== PPP1R7 Protein phosphatase 1 regulatory subunit 7, Macaca mulatta ==

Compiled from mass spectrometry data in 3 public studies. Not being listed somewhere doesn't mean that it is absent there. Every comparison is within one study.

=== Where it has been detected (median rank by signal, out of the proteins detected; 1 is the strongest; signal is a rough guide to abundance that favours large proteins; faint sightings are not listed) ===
aortic arch	rank 460 of 4800 (1 study)
frontal pole	rank 570 of 6000 (1 study)
hypothalamus	rank 590 of 6100 (1 study)
seminal plasma	rank 410 of 1600 (1 study)
heart	rank 740 of 3300 (1 study)
entorhinal cortex	rank 520 of 1300 (1 study)
pituitary gland	rank 1300 of 7200 (1 study)
dorsolateral prefrontal cortex	rank 500 of 1100 (1 study)
cecum	rank 1300 of 6500 (1 study)
femoral vein	rank 970 of 3300 (1 study)
primary visual cortex	rank 620 of 1200 (1 study)
femoral artery	rank 1200 of 3500 (1 study)
pancreas	rank 1500 of 5300 (1 study)
skeletal muscle	rank 1000 of 2000 (1 study)